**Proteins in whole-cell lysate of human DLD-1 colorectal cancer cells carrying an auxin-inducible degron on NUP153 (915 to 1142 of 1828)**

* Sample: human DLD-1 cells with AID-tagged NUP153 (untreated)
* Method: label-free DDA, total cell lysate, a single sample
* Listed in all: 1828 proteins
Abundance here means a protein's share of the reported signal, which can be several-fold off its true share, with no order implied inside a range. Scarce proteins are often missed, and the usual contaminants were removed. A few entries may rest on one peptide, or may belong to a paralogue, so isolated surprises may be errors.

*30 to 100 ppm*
symbol	accession	description
AAK1	Q2M2I8	AP2-associated protein kinase 1
ABCF2	Q9UG63	ATP-binding cassette sub-family F member 2
ABI1	Q8IZP0	Abl interactor 1
ACOT13	Q9NPJ3	Acyl-coenzyme A thioesterase 13
ACTBL2	Q562R1	Beta-actin-like protein 2
ADNP	Q9H2P0	Activity-dependent neuroprotector homeobox protein
AKAP8L	Q9ULX6	A-kinase anchor protein 8-like
ALDH16A1	Q8IZ83	Aldehyde dehydrogenase family 16 member A1
ANAPC7	Q9UJX3	Anaphase-promoting complex subunit 7
AQR	O60306	RNA helicase aquarius
ARF6	P62330	ADP-ribosylation factor 6
ATAD3B	Q5T9A4	ATPase family AAA domain-containing protein 3B
BACC1	Q8IXM2	BPTF-associated chromatin complex component 1
BAG3	O95817	BAG family molecular chaperone regulator 3
BAIAP2	Q9UQB8	BAR/IMD domain-containing adapter protein 2
BYSL	Q13895	Bystin
CAMK2D	Q13557	Calcium/calmodulin-dependent protein kinase type II subunit delta
CD2BP2	O95400	CD2 antigen cytoplasmic tail-binding protein 2
CD55	P08174	Complement decay-accelerating factor
CDC5L	Q99459	Cell division cycle 5-like protein
CDCP1	Q9H5V8	CUB domain-containing protein 1
CDKN2AIP	Q9NXV6	CDKN2A-interacting protein
CEBPZ	Q03701	CCAAT/enhancer-binding protein zeta
CHAMP1	Q96JM3	Chromosome alignment-maintaining phosphoprotein 1
CLIP1	P30622	CAP-Gly domain-containing linker protein 1
CLTB	P09497	Clathrin light chain B
CMAS	Q8NFW8	N-acylneuraminate cytidylyltransferase
CPSF2	Q9P2I0	Cleavage and polyadenylation specificity factor subunit 2
CPSF3	Q9UKF6	Cleavage and polyadenylation specificity factor subunit 3
CPSF7	Q8N684	Cleavage and polyadenylation specificity factor subunit 7
CRAT	P43155	Carnitine O-acetyltransferase
CRYBG2	Q8N1P7	Beta/gamma crystallin domain-containing protein 2
CRYZL1	O95825	Quinone oxidoreductase-like protein 1
CSNK1A1	P48729	Casein kinase I isoform alpha
CSNK2A1	P68400	Casein kinase II subunit alpha
CSTF1	Q05048	Cleavage stimulation factor subunit 1
CTNNBL1	Q8WYA6	Beta-catenin-like protein 1
CTSL	P07711	Procathepsin L
CUL1	Q13616	Cullin-1
CUL4B	Q13620	Cullin-4B
CYFIP1	Q7L576	Cytoplasmic FMR1-interacting protein 1
DDX23	Q9BUQ8	Probable ATP-dependent RNA helicase DDX23
DDX27	ENSG00000124228	Probable ATP-dependent RNA helicase DDX27
DDX47	Q9H0S4	Probable ATP-dependent RNA helicase DDX47
DDX50	Q9BQ39	ATP-dependent RNA helicase DDX50
DLG1	Q12959	Disks large homolog 1
DNAJC2	Q99543	DnaJ homolog subfamily C member 2
DNTTIP2	Q5QJE6	Deoxynucleotidyltransferase terminal-interacting protein 2
DPYSL3	Q14195	Dihydropyrimidinase-related protein 3
DYNC1LI2	O43237	Cytoplasmic dynein 1 light intermediate chain 2
EDC3	Q96F86	Enhancer of mRNA-decapping protein 3
EEF1A1	P68104	Elongation factor 1-alpha 1
EHD4	Q9H223	EH domain-containing protein 4
EPB41L1	Q9H4G0	Band 4.1-like protein 1
ERLIN1	O75477	Erlin-1
ERLIN2	O94905	Erlin-2
EVPL	Q92817	Envoplakin
EXOSC2	Q13868	Exosome complex component RRP4
EXOSC3	Q9NQT5	Exosome complex component RRP40
EXOSC5	Q9NQT4	Exosome complex component RRP46
EXOSC6	Q5RKV6	Exosome complex component MTR3
FAM120A	Q9NZB2	Constitutive coactivator of PPAR-gamma-like protein 1
FAM83H	Q6ZRV2	Protein FAM83H
FAM98A	Q8NCA5	Protein FAM98A
FLOT1	O75955	Flotillin-1
FLOT2	Q14254	Flotillin-2
GAR1	Q9NY12	H/ACA ribonucleoprotein complex subunit 1
GATD1	Q8NB37	Glutamine amidotransferase-like class 1 domain-containing protein 1
GEMIN5	Q8TEQ6	Gem-associated protein 5
GMPR2	Q9P2T1	GMP reductase 2
GNAI2	P04899	Guanine nucleotide-binding protein G(i) subunit alpha-2
GNL1	P36915	Guanine nucleotide-binding protein-like 1
GOLGA2	Q08379	Golgin subfamily A member 2
GPRC5A	Q8NFJ5	Retinoic acid-induced protein 3
GRN	P28799	Progranulin
GTF2F1	P35269	General transcription factor IIF subunit 1
GTF2F2	P13984	General transcription factor IIF subunit 2
GTF3C5	Q9Y5Q8	General transcription factor 3C polypeptide 5
GTPBP4	Q9BZE4	GTP-binding protein 4
HBS1L	Q9Y450	HBS1-like protein
HDAC1	Q13547	Histone deacetylase 1
HDAC2	Q92769	Histone deacetylase 2
HNRNPLL	Q8WVV9	Heterogeneous nuclear ribonucleoprotein L-like
IK	Q13123	Protein Red
IMPDH1	P20839	Inosine-5'-monophosphate dehydrogenase 1
ISOC1	Q96CN7	Isochorismatase domain-containing protein 1
ITGAV	P06756	Integrin alpha-V
ITGB5	P18084	Integrin beta-5
ITPR3	Q14573	Inositol 1,4,5-trisphosphate-gated calcium channel ITPR3
KDM1A	O60341	Lysine-specific histone demethylase 1A
KPNA1	P52294	Importin subunit alpha-5
KPNA6	O60684	Importin subunit alpha-7
LEMD3	Q9Y2U8	Inner nuclear membrane protein Man1
LIG1	P18858	DNA ligase 1
LIMS1	P48059	LIM and senescent cell antigen-like-containing domain protein 1
LLGL2	Q6P1M3	LLGL scribble cell polarity complex component 2
LPP	Q93052	Lipoma-preferred partner
LSG1	Q9H089	Large subunit GTPase 1 homolog
LSM12	Q3MHD2	Protein LSM12
LUC7L3	O95232	Luc7-like protein 3
MAK16	Q9BXY0	Protein MAK16 homolog
MAL2	Q969L2	Protein MAL2
MOV10	Q9HCE1	Helicase MOV-10
MPHOSPH10	O00566	U3 small nucleolar ribonucleoprotein protein MPP10
MRPL1	Q9BYD6	Large ribosomal subunit protein uL1m
MSH2	P43246	DNA mismatch repair protein Msh2
MYO1D	O94832	Unconventional myosin-Id
NCBP2	P52298	Nuclear cap-binding protein subunit 2
NCOA5	Q9HCD5	Nuclear receptor coactivator 5
NDUFS6	O75380	NADH dehydrogenase [ubiquinone] iron-sulfur protein 6, mitochondrial
NHP2	Q9NX24	H/ACA ribonucleoprotein complex subunit 2
NIFK	Q9BYG3	MKI67 FHA domain-interacting nucleolar phosphoprotein
NIP7	Q9Y221	60S ribosome subunit biogenesis protein NIP7 homolog
NMD3	Q96D46	60S ribosomal export protein NMD3
NOC4L	Q9BVI4	Nucleolar complex protein 4 homolog
NOL11	Q9H8H0	Nucleolar protein 11
NOL6	Q9H6R4	Nucleolar protein 6
NOP10	Q9NPE3	H/ACA ribonucleoprotein complex subunit 3
NPLOC4	Q8TAT6	Nuclear protein localization protein 4 homolog
NSA2	O95478	Ribosome biogenesis protein NSA2 homolog
NUCKS1	Q9H1E3	Nuclear ubiquitous casein and cyclin-dependent kinase substrate 1
NUP214	P35658	Nuclear pore complex protein Nup214
NUP37	Q8NFH4	Nucleoporin Nup37
NUP43	Q8NFH3	Nucleoporin Nup43
NUP58	Q9BVL2	Nucleoporin p58/p45
NUP62	P37198	Nuclear pore glycoprotein p62
NUP88	Q99567	Nuclear pore complex protein Nup88
NXF1	Q9UBU9	Nuclear RNA export factor 1
OGT	O15294	UDP-N-acetylglucosamine--peptide N-acetylglucosaminyltransferase 110 kDa subunit
PAWR	Q96IZ0	PRKC apoptosis WT1 regulator protein
PCNP	Q8WW12	PEST proteolytic signal-containing nuclear protein
PDS5A	Q29RF7	Sister chromatid cohesion protein PDS5 homolog A
PELP1	Q8IZL8	Proline-, glutamic acid- and leucine-rich protein 1
PHF5A	Q7RTV0	PHD finger-like domain-containing protein 5A
PICALM	Q13492	Phosphatidylinositol-binding clathrin assembly protein
PLOD1	Q02809	Procollagen-lysine,2-oxoglutarate 5-dioxygenase 1
PLRG1	O43660	Pleiotropic regulator 1
POLD1	P28340	DNA polymerase delta catalytic subunit
POLE3	Q9NRF9	DNA polymerase epsilon subunit 3
POLR1A	O95602	DNA-directed RNA polymerase I subunit RPA1
POLR2C	P19387	DNA-directed RNA polymerase II subunit RPB3
POLR2E	P19388	DNA-directed RNA polymerases I, II, and III subunit RPABC1
PPHLN1	Q8NEY8	Periphilin-1
PPIL1	Q9Y3C6	Peptidyl-prolyl cis-trans isomerase-like 1
PPIL4	Q8WUA2	Peptidyl-prolyl cis-trans isomerase-like 4
PPP1CC	P36873	Serine/threonine-protein phosphatase PP1-gamma catalytic subunit
PPP2CA	P67775	Serine/threonine-protein phosphatase 2A catalytic subunit alpha isoform
PRPF31	Q8WWY3	U4/U6 small nuclear ribonucleoprotein Prp31
PRPF38A	Q8NAV1	Pre-mRNA-splicing factor 38A
PTBP3	O95758	Polypyrimidine tract-binding protein 3
PTPRK	Q15262	Receptor-type tyrosine-protein phosphatase kappa
PWP1	Q13610	Periodic tryptophan protein 1 homolog
PWP2	Q15269	Periodic tryptophan protein 2 homolog
PYCR3	Q53H96	Pyrroline-5-carboxylate reductase 3
PYM1	Q9BRP8	Partner of Y14 and mago
RAC1	P63000	Ras-related C3 botulinum toxin substrate 1
RAD21	O60216	Double-strand-break repair protein rad21 homolog
RAD23B	P54727	UV excision repair protein RAD23 homolog B
RBM10	P98175	RNA-binding protein 10
RBM4	Q9BWF3	RNA-binding protein 4
RBM47	A0AV96	RNA-binding protein 47
RFC2	P35250	Replication factor C subunit 2
RFC5	P40937	Replication factor C subunit 5
RIOX2	Q8IUF8	Ribosomal oxygenase 2
RPAP3	Q9H6T3	RNA polymerase II-associated protein 3
RPF2	Q9H7B2	Ribosome production factor 2 homolog
RRP1	P56182	Ribosomal RNA processing protein 1 homolog A
RRP12	Q5JTH9	RRP12-like protein
RRP15	Q9Y3B9	RRP15-like protein
RRP9	O43818	U3 small nucleolar RNA-interacting protein 2
RSRC2	Q7L4I2	Arginine/serine-rich coiled-coil protein 2
RSU1	Q15404	Ras suppressor protein 1
SAFB2	Q14151	Scaffold attachment factor B2
SAMM50	Q9Y512	Sorting and assembly machinery component 50 homolog
SARG	Q9BW04	Specifically androgen-regulated gene protein
SCCPDH	Q8NBX0	Saccharopine dehydrogenase-like oxidoreductase
SEC13	P55735	Protein SEC13 homolog
SEC62	Q99442	Translocation protein SEC62
SEPHS1	P49903	Selenide, water dikinase 1
SF3B4	Q15427	Splicing factor 3B subunit 4
SLC25A13	Q9UJS0	Electrogenic aspartate/glutamate antiporter SLC25A13, mitochondrial
SMARCC2	Q8TAQ2	SWI/SNF complex subunit SMARCC2
SMARCE1	Q969G3	SWI/SNF-related matrix-associated actin-dependent regulator of chromatin subfamily E member 1
SNRPA	P09012	U1 small nuclear ribonucleoprotein A
SNX3	O60493	Sorting nexin-3
SRRM1	Q8IYB3	Serine/arginine repetitive matrix protein 1
ST13	P50502	Hsc70-interacting protein
SUMO1	P63165	Small ubiquitin-related modifier 1
SUN2	Q9UH99	SUN domain-containing protein 2
SUPT4H1	P63272	Transcription elongation factor SPT4
SUPT6H	Q7KZ85	Transcription elongation factor SPT6
TAPBP	O15533	Tapasin
TCEA1	P23193	Transcription elongation factor A protein 1
TCERG1	O14776	Transcription elongation regulator 1
THOC2	Q8NI27	THO complex subunit 2
THOC3	Q96J01	THO complex subunit 3
THOC6	Q86W42	THO complex subunit 6
TIAL1	Q01085	Nucleolysin TIAR
TNKS1BP1	Q9C0C2	182 kDa tankyrase-1-binding protein
TOP2B	Q02880	DNA topoisomerase 2-beta
TP53BP1	Q12888	TP53-binding protein 1
TPX2	Q9ULW0	Targeting protein for Xklp2
TRMT6	Q9UJA5	tRNA (adenine(58)-N(1))-methyltransferase non-catalytic subunit TRM6
TRMT61A	Q96FX7	tRNA (adenine(58)-N(1))-methyltransferase catalytic subunit TRMT61A
TSG101	Q99816	Tumor susceptibility gene 101 protein
TSR1	Q2NL82	Pre-rRNA-processing protein TSR1 homolog
TXLNA	P40222	Alpha-taxilin
UFD1	Q92890	Ubiquitin recognition factor in ER-associated degradation protein 1
USP39	Q53GS9	Ubiquitin carboxyl-terminal hydrolase 39
UTP15	Q8TED0	U3 small nucleolar RNA-associated protein 15 homolog
UTP4	Q969X6	U3 small nucleolar RNA-associated protein 4 homolog
UTRN	P46939	Utrophin
VILL	O15195	Villin-like protein
WBP11	Q9Y2W2	WW domain-binding protein 11
WDR3	Q9UNX4	WD repeat-containing protein 3
WDR36	ENSG00000134987	WD repeat-containing protein 36
WDR43	Q15061	WD repeat-containing protein 43
WDR75	Q8IWA0	WD repeat-containing protein 75
WDR82	Q6UXN9	WD repeat-containing protein 82
WFS1	O76024	Wolframin
XAB2	Q9HCS7	Pre-mRNA-splicing factor SYF1
XPNPEP3	Q9NQH7	Xaa-Pro aminopeptidase 3
YARS2	Q9Y2Z4	Tyrosine--tRNA ligase, mitochondrial
YBX3	P16989	Y-box-binding protein 3
YES1	P07947	Tyrosine-protein kinase Yes
YTHDF2	Q9Y5A9	YTH domain-containing family protein 2
ZC3H15	Q8WU90	Zinc finger CCCH domain-containing protein 15
ZFR	Q96KR1	Zinc finger RNA-binding protein